A0A8D0VI39 (Protein disulfide-isomerase) in Sus scrofa

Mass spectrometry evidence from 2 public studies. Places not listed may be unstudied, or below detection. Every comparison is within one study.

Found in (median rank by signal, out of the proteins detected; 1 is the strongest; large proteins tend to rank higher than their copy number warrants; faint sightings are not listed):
  vocal fold	rank 89 of 1600 (1 study)
  small intestine submucosa	rank 82 of 1300 (1 study)
  heart	rank 250 of 1400 (1 study)